Title: Danio rerio zgc:55781 UPF0415 protein C7orf25 homolog [Q803H0]

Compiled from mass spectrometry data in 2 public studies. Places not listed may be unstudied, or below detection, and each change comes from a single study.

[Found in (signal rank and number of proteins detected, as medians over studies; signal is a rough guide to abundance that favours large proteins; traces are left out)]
embryo	#1900 of 3800 (1 study)
PAC2 cells	#3200 of 6400 (1 study)

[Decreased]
day 14 (stationary phase) vs day 8 (exponential phase) — zebrafish PAC2 embryonic cell line cultured cells — 1.9× (n=4)
day 28 (late stationary phase) vs day 4 (early exponential phase) — zebrafish PAC2 embryonic cell line cultured cells — 1.9× (n=3)
day 18 (early stationary phase) vs day 7 (mid-exponential phase) — zebrafish PAC2 embryonic cell line cultured cells — 1.6× (n=3)